Title: Proteome of the mouse BMA3.1A7 macrophage cell line (rows 1–230 of 5536)

BMA3.1A7 is a macrophage line derived from the bone marrow of a C57BL/6 mouse and immortalised with a retrovirus. It has been used in studies of antigen presentation and phagocytosis. Whole-cell lysates of cultured cells were analysed by label-free data-independent acquisition mass spectrometry.

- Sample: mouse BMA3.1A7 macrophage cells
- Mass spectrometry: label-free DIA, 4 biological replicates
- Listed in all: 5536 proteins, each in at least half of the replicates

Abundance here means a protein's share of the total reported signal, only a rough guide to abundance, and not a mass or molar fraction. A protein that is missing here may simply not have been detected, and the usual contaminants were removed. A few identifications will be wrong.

1. H2bc14/H2bc1/H2bc3/… (Histone H2B type 1-M) [200000 ppm]
2. H3-5/H3c1/H3c2/… (Histone H3.3C) [44000 ppm]
3. H4c1 (Histone H4) [26000 ppm]
4. Actb (Actin, cytoplasmic 1) [21000 ppm]
5. Eef1a1/Eef1a2 (Elongation factor 1-alpha 1) [20000 ppm]
6. Npm1 (Nucleophosmin) [18000 ppm]
7. Gapdh (Glyceraldehyde-3-phosphate dehydrogenase) [17000 ppm]
8. Hsp90ab1 (Heat shock protein HSP 90-beta) [12000 ppm]
9. Ptma (Prothymosin alpha) [8900 ppm]
10. Ppia (Peptidyl-prolyl cis-trans isomerase A) [7600 ppm]
11. Hspa8 (Heat shock cognate 71 kDa protein) [6800 ppm]
12. Eno1 (Alpha-enolase) [6700 ppm]
13. Ncl (Nucleolin) [6200 ppm]
14. Pkm (Pyruvate kinase PKM) [5800 ppm]
15. Rps27a/Uba52 (Ubiquitin-ribosomal protein eS31 fusion protein) [5000 ppm]
16. Pfn1 (Profilin-1) [4500 ppm]
17. Prdx1 (Peroxiredoxin-1) [4200 ppm]
18. H1-5 (Histone H1.5) [4200 ppm]
19. Rpl18 (Large ribosomal subunit protein eL18) [3900 ppm]
20. Aldoa (Fructose-bisphosphate aldolase A) [3900 ppm]
21. Tubb4b/Tubb5/Tubb2a/… (Tubulin beta-4B chain) [3700 ppm]
22. Hspa2/Hspa8 (Heat shock-related 70 kDa protein 2) [3700 ppm]
23. Rps25 (Small ribosomal subunit protein eS25) [3600 ppm]
24. Hspa5 (Endoplasmic reticulum chaperone BiP) [3500 ppm]
25. Eif5a (Eukaryotic translation initiation factor 5A-1) [3500 ppm]
26. Trap1 (Heat shock protein 75 kDa, mitochondrial) [3400 ppm]
27. Lcp1 (Plastin-2) [3400 ppm]
28. Rps4x (Small ribosomal subunit protein eS4) [3400 ppm]
29. Rps28 (Small ribosomal subunit protein eS28) [3200 ppm]
30. Ldha (L-lactate dehydrogenase A chain) [3200 ppm]
31. Hspe1 (10 kDa heat shock protein, mitochondrial) [3100 ppm]
32. Hnrnpa2b1 (Heterogeneous nuclear ribonucleoproteins A2/B1) [3000 ppm]
33. Rpl6 (Large ribosomal subunit protein eL6) [3000 ppm]
34. Tkt (Transketolase) [3000 ppm]
35. Rps18 (Small ribosomal subunit protein uS13) [3000 ppm]
36. Hspd1 (60 kDa heat shock protein, mitochondrial) [2800 ppm]
37. Capg (Macrophage-capping protein) [2800 ppm]
38. Rpl27a (Large ribosomal subunit protein uL15) [2700 ppm]
39. Rpl29 (Large ribosomal subunit protein eL29) [2700 ppm]
40. Rplp2 (Large ribosomal subunit protein P2) [2700 ppm]
41. Rps9 (Small ribosomal subunit protein uS4) [2700 ppm]
42. Tuba4a/Tuba1c (Tubulin alpha-4A chain) [2600 ppm]
43. Rpl13 (Large ribosomal subunit protein eL13) [2600 ppm]
44. Tubb5 (Tubulin beta-5 chain) [2500 ppm]
45. Eef2 (Elongation factor 2) [2500 ppm]
46. Shmt2 (Serine hydroxymethyltransferase, mitochondrial) [2500 ppm]
47. Rpl31 (Large ribosomal subunit protein eL31) [2500 ppm]
48. Rpl8 (Large ribosomal subunit protein uL2) [2500 ppm]
49. Tuba1c (Tubulin alpha-1C chain) [2400 ppm]
50. Rpl38 (Large ribosomal subunit protein eL38) [2400 ppm]
51. Tubb1/Tubb4b/Tubb5/… (Tubulin beta-1 chain) [2300 ppm]
52. Vim (Vimentin) [2300 ppm]
53. Rpl14 (Large ribosomal subunit protein eL14) [2300 ppm]
54. Tpi1 (Triosephosphate isomerase) [2300 ppm]
55. Ran (GTP-binding nuclear protein Ran) [2200 ppm]
56. Rpl35a (Large ribosomal subunit protein eL33) [2200 ppm]
57. Pdia3 (Protein disulfide-isomerase A3) [2200 ppm]
58. Rps2 (Small ribosomal subunit protein uS5) [2200 ppm]
59. Rps6 (Small ribosomal subunit protein eS6) [2200 ppm]
60. Hmgb2 (High mobility group protein B2) [2100 ppm]
61. H1-2 (Histone H1.2) [2100 ppm]
62. Rpsa (Small ribosomal subunit protein uS2) [2100 ppm]
63. Rps7 (Small ribosomal subunit protein eS7) [2100 ppm]
64. Pgam2/Pgam1 (Phosphoglycerate mutase 2) [2100 ppm]
65. Hnrnpu (Heterogeneous nuclear ribonucleoprotein U) [2000 ppm]
66. Pgk1 (Phosphoglycerate kinase 1) [2000 ppm]
67. Rpl23 (Large ribosomal subunit protein uL14) [2000 ppm]
68. Rpl7 (Large ribosomal subunit protein uL30) [2000 ppm]
69. Serbp1 (SERPINE1 mRNA-binding protein 1) [2000 ppm]
70. Rps3a (Small ribosomal subunit protein eS1) [2000 ppm]
71. Rpl10a (Large ribosomal subunit protein uL1) [2000 ppm]
72. H1-1 (Histone H1.1) [2000 ppm]
73. Atp5f1a (ATP synthase F(1) complex subunit alpha, mitochondrial) [2000 ppm]
74. Coro1a (Coronin-1A) [2000 ppm]
75. Rpl19 (Large ribosomal subunit protein eL19) [2000 ppm]
76. Rpl7a (Large ribosomal subunit protein eL8) [2000 ppm]
77. Set (Protein SET) [1900 ppm]
78. Mif (Macrophage migration inhibitory factor) [1900 ppm]
79. H2az1/H2az2 (Histone H2A.Z) [1900 ppm]
80. Pgk2/Pgk1 (Phosphoglycerate kinase 2) [1900 ppm]
81. Atp5f1b (ATP synthase F(1) complex catalytic subunit beta, mitochondrial) [1900 ppm]
82. Pgam1 (Phosphoglycerate mutase 1) [1900 ppm]
83. Rps19 (Small ribosomal subunit protein eS19) [1900 ppm]
84. Rpl22 (Large ribosomal subunit protein eL22) [1800 ppm]
85. Hspa9 (Stress-70 protein, mitochondrial) [1800 ppm]
86. Rps8 (Small ribosomal subunit protein eS8) [1800 ppm]
87. Rps3 (Small ribosomal subunit protein uS3) [1800 ppm]
88. Eif4a2/Eif4a1 (Eukaryotic initiation factor 4A-II) [1800 ppm]
89. Rpl15 (Large ribosomal subunit protein eL15) [1800 ppm]
90. Rpl12 (Large ribosomal subunit protein uL11) [1700 ppm]
91. Hnrnpa1 (Heterogeneous nuclear ribonucleoprotein A1) [1700 ppm]
92. Hsp90aa1 (Heat shock protein HSP 90-alpha) [1700 ppm]
93. Pa2g4 (Proliferation-associated protein 2G4) [1700 ppm]
94. Rpl26 (Large ribosomal subunit protein uL24) [1600 ppm]
95. H1-0 (Histone H1.0) [1600 ppm]
96. Rps16 (Small ribosomal subunit protein uS9) [1600 ppm]
97. Calr (Calreticulin) [1600 ppm]
98. Actg2/Acta1 (Actin, gamma-enteric smooth muscle) [1600 ppm]
99. Rps11 (Small ribosomal subunit protein uS17) [1600 ppm]
100. Rpl21 (Large ribosomal subunit protein eL21) [1600 ppm]
101. Rpl27 (Large ribosomal subunit protein eL27) [1600 ppm]
102. Rpl4 (Large ribosomal subunit protein uL4) [1600 ppm]
103. Phgdh (D-3-phosphoglycerate dehydrogenase) [1600 ppm]
104. Rps13 (Small ribosomal subunit protein uS15) [1500 ppm]
105. Rpl11 (Large ribosomal subunit protein uL5) [1500 ppm]
106. Hnrnpk (Heterogeneous nuclear ribonucleoprotein K) [1500 ppm]
107. Rpl28 (Large ribosomal subunit protein eL28) [1500 ppm]
108. Rps26 (Small ribosomal subunit protein eS26) [1500 ppm]
109. Rps14 (Small ribosomal subunit protein uS11) [1500 ppm]
110. Nme1 (Nucleoside diphosphate kinase A) [1400 ppm]
111. Rps29 (Small ribosomal subunit protein uS14) [1400 ppm]
112. Rpl17 (Large ribosomal subunit protein uL22) [1400 ppm]
113. H2ax (Histone H2AX) [1400 ppm]
114. Tpm3 (Tropomyosin alpha-3 chain) [1300 ppm]
115. Ywhag (14-3-3 protein gamma) [1300 ppm]
116. Pgd (6-phosphogluconate dehydrogenase, decarboxylating) [1300 ppm]
117. Taldo1 (Transaldolase) [1300 ppm]
118. Hsp90b1 (Endoplasmin) [1300 ppm]
119. Rpl36 (Large ribosomal subunit protein eL36) [1300 ppm]
120. Rps23 (Small ribosomal subunit protein uS12) [1300 ppm]
121. P4hb (Protein disulfide-isomerase) [1300 ppm]
122. Fau (Ubiquitin-like FUBI-ribosomal protein eS30 fusion protein) [1300 ppm]
123. Pcna (Proliferating cell nuclear antigen) [1300 ppm]
124. Rpl34 (Large ribosomal subunit protein eL34) [1200 ppm]
125. Mdh2 (Malate dehydrogenase, mitochondrial) [1200 ppm]
126. Eef1g (Elongation factor 1-gamma) [1200 ppm]
127. Rpl30 (Large ribosomal subunit protein eL30) [1200 ppm]
128. Rpl3 (Large ribosomal subunit protein uL3) [1200 ppm]
129. Rpl13a (Large ribosomal subunit protein uL13) [1200 ppm]
130. Srsf3 (Serine/arginine-rich splicing factor 3) [1200 ppm]
131. Slc25a5 (ADP/ATP translocase 2) [1200 ppm]
132. Rpl9 (Large ribosomal subunit protein uL6) [1200 ppm]
133. S100a4 (Protein S100-A4) [1100 ppm]
134. Rpl39 (Large ribosomal subunit protein eL39) [1100 ppm]
135. Rpl5 (Large ribosomal subunit protein uL18) [1100 ppm]
136. Srsf2 (Serine/arginine-rich splicing factor 2) [1100 ppm]
137. Rps21 (Small ribosomal subunit protein eS21) [1100 ppm]
138. Sod1 (Superoxide dismutase [Cu-Zn]) [1100 ppm]
139. Rpl24 (Large ribosomal subunit protein eL24) [1100 ppm]
140. Rpl18a (Large ribosomal subunit protein eL20) [1100 ppm]
141. Eef1d (Elongation factor 1-delta) [1100 ppm]
142. Pcbp1 (Poly(rC)-binding protein 1) [1000 ppm]
143. Nme2 (Nucleoside diphosphate kinase B) [1000 ppm]
144. Hnrnpd (Heterogeneous nuclear ribonucleoprotein D0) [1000 ppm]
145. Fkbp1a (Peptidyl-prolyl cis-trans isomerase FKBP1A) [1000 ppm]
146. Eif4a1 (Eukaryotic initiation factor 4A-I) [1000 ppm]
147. Rpl35 (Large ribosomal subunit protein uL29) [1000 ppm]
148. Slc25a4/Slc25a5 (ADP/ATP translocase 1) [1000 ppm]
149. Eif4b (Eukaryotic translation initiation factor 4B) [1000 ppm]
150. Cotl1 (Coactosin-like protein) [1000 ppm]
151. Psat1 (Phosphoserine aminotransferase) [990 ppm]
152. Arpc4 (Actin-related protein 2/3 complex subunit 4) [990 ppm]
153. Rps15a (Small ribosomal subunit protein uS8) [980 ppm]
154. Atic (Bifunctional purine biosynthesis protein ATIC) [980 ppm]
155. Pdia6 (Protein disulfide-isomerase A6) [970 ppm]
156. Hnrnpm (Heterogeneous nuclear ribonucleoprotein M) [970 ppm]
157. Sh3bgrl3 (SH3 domain-binding glutamic acid-rich-like protein 3) [960 ppm]
158. Eef1b (Elongation factor 1-beta) [960 ppm]
159. Hnrnpc (Heterogeneous nuclear ribonucleoproteins C1/C2) [950 ppm]
160. Got2 (Aspartate aminotransferase, mitochondrial) [950 ppm]
161. Rps5 (Small ribosomal subunit protein uS7) [950 ppm]
162. Cfl1 (Cofilin-1) [940 ppm]
163. Ywhaz (14-3-3 protein zeta/delta) [930 ppm]
164. Hmgb1 (High mobility group protein B1) [930 ppm]
165. Gpi (Glucose-6-phosphate isomerase) [920 ppm]
166. Msn (Moesin) [910 ppm]
167. Mybbp1a (Myb-binding protein 1A) [900 ppm]
168. Vcp (Transitional endoplasmic reticulum ATPase) [900 ppm]
169. Anp32b (Acidic leucine-rich nuclear phosphoprotein 32 family member B) [900 ppm]
170. Arpc3 (Actin-related protein 2/3 complex subunit 3) [890 ppm]
171. Gemin5 (Gem-associated protein 5) [890 ppm]
172. Rps27 (Small ribosomal subunit protein eS27) [890 ppm]
173. Anxa5 (Annexin A5) [880 ppm]
174. Rps15 (Small ribosomal subunit protein uS19) [880 ppm]
175. Rps10 (Small ribosomal subunit protein eS10) [880 ppm]
176. Pcbp3/Pcbp1/Pcbp2 (Poly(rC)-binding protein 3) [860 ppm]
177. Ybx1 (Y-box-binding protein 1) [860 ppm]
178. Ywhae (14-3-3 protein epsilon) [850 ppm]
179. Ckb (Creatine kinase B-type) [850 ppm]
180. Ptbp1 (Polypyrimidine tract-binding protein 1) [840 ppm]
181. Rpl10 (Large ribosomal subunit protein uL16) [840 ppm]
182. Eif6 (Eukaryotic translation initiation factor 6) [840 ppm]
183. Arhgdia (Rho GDP-dissociation inhibitor 1) [830 ppm]
184. Rps12 (Small ribosomal subunit protein eS12) [820 ppm]
185. Sumo2/Sumo3 (Small ubiquitin-related modifier 2) [810 ppm]
186. Vdac2 (Non-selective voltage-gated ion channel VDAC2) [810 ppm]
187. Lmnb1 (Lamin-B1) [800 ppm]
188. Stmn1 (Stathmin) [800 ppm]
189. Srsf1 (Serine/arginine-rich splicing factor 1) [790 ppm]
190. Lmna (Prelamin-A/C) [790 ppm]
191. Cs (Citrate synthase, mitochondrial) [790 ppm]
192. Prdx6 (Peroxiredoxin-6) [790 ppm]
193. Ywhab (14-3-3 protein beta/alpha) [780 ppm]
194. Rbmxl1/Rbmx (RNA binding motif protein, X-linked-like-1) [780 ppm]
195. Stip1 (Stress-induced-phosphoprotein 1) [780 ppm]
196. Arpc5 (Actin-related protein 2/3 complex subunit 5) [770 ppm]
197. Rpl23a (Large ribosomal subunit protein uL23) [770 ppm]
198. Rack1 (Small ribosomal subunit protein RACK1) [760 ppm]
199. Rpl32 (Large ribosomal subunit protein eL32) [760 ppm]
200. Cct8 (T-complex protein 1 subunit theta) [740 ppm]
201. Tagln2 (Transgelin-2) [740 ppm]
202. Lgals1 (Galectin-1) [730 ppm]
203. Cct4 (T-complex protein 1 subunit delta) [700 ppm]
204. Clic1 (Chloride intracellular channel protein 1) [700 ppm]
205. Krt8/Vim (Keratin, type II cytoskeletal 8) [690 ppm]
206. Rac3/Rac1/Rac2 (Ras-related C3 botulinum toxin substrate 3) [680 ppm]
207. Hnrnpab (Heterogeneous nuclear ribonucleoprotein A/B) [680 ppm]
208. Ddx39a/Ddx39b (ATP-dependent RNA helicase DDX39A) [670 ppm]
209. Rps20 (Small ribosomal subunit protein uS10) [660 ppm]
210. Nudc (Nuclear migration protein nudC) [660 ppm]
211. Pabpc1 (Polyadenylate-binding protein 1) [660 ppm]
212. Hnrnpf (Heterogeneous nuclear ribonucleoprotein F) [660 ppm]
213. Pcbp2 (Poly(rC)-binding protein 2) [660 ppm]
214. Psma1 (Proteasome subunit alpha type-1) [650 ppm]
215. Srm (Spermidine synthase) [650 ppm]
216. Sfpq (Splicing factor, proline- and glutamine-rich) [640 ppm]
217. Ctsz (Cathepsin Z) [640 ppm]
218. Cct5 (T-complex protein 1 subunit epsilon) [630 ppm]
219. H1-4 (Histone H1.4) [620 ppm]
220. Srsf7 (Serine/arginine-rich splicing factor 7) [620 ppm]
221. Clta (Clathrin light chain A) [610 ppm]
222. Dbi (Acyl-CoA-binding protein) [610 ppm]
223. Cct2 (T-complex protein 1 subunit beta) [600 ppm]
224. Hnrnpl (Heterogeneous nuclear ribonucleoprotein L) [600 ppm]
225. Cct3 (T-complex protein 1 subunit gamma) [600 ppm]
226. Apex1 (DNA repair nuclease/redox regulator APEX1) [580 ppm]
227. Phb2 (Prohibitin-2) [580 ppm]
228. Trim28 (Transcription intermediary factor 1-beta) [580 ppm]
229. Slc25a3 (Solute carrier family 25 member 3) [580 ppm]
230. Park7 (Parkinson disease protein 7 homolog) [570 ppm]

Ribosomal proteins, nucleophosmin, prothymosin alpha and nucleolin rank high, which fits a rapidly growing cell line. Histone H2B is by far the largest signal, which partly reflects how shared histone peptides are grouped.